**NP_001231453.1 (fibrinogen gamma chain precursor) in Sus scrofa**

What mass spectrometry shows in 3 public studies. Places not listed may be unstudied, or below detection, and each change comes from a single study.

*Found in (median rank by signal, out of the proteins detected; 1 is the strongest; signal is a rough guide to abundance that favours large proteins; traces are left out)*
- maxillary alveolar bone [#34 of 430 (1 study)]
- mandibular alveolar bone [#44 of 400 (1 study)]
- skeletal muscle [#240 of 1800 (2 studies, 230 to 250)]
- heart [#210 of 1300 (2 studies, 190 to 240)]
- skeletal muscle (thigh) [#280 of 1700 (1 study)]
- skeletal muscle (upper arm) [#280 of 1600 (1 study)]
- triceps brachii muscle [#250 of 950 (1 study)]
- biceps femoris muscle [#330 of 910 (1 study)]